== Slc7a6 (Y+L amino acid transporter 2), Rattus norvegicus ==

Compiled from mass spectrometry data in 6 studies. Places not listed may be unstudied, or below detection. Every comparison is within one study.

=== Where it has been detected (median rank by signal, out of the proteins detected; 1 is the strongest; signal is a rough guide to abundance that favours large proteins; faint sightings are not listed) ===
  R28 cells  rank 1600 of 4200 (1 study)
  RCS cells  rank 2100 of 3400 (1 study)
  cultured neuronal cells  rank 3200 of 6300 (1 study)
  NR8383 cells  rank 3300 of 6000 (1 study)
  INS-1E cells  rank 5700 of 10000 (1 study)

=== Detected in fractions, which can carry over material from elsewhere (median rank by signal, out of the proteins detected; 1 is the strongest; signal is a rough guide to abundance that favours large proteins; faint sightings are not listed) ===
  L6 myoblasts, membranes  rank 1600 of 6200 (1 study)

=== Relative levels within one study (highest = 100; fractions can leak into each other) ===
  fractions of INS-1E cells: nucleus 100, membranes 57, whole 46

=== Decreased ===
  membrane-enriched fraction of rat L6 myoblast cell line differentiated into myotubes; 3 days of differentiation vs undifferentiated myoblasts: 2.3-fold (n=3)
  membrane-enriched fraction of rat L6 myoblast cell line differentiated into myotubes; 7-day myotubes vs undifferentiated myoblasts: 3.1-fold (n=3)

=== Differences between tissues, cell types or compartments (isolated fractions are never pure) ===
  Rattus norvegicus INS-1E cells; nucleus vs total lysate: 2.1-fold higher (n=3)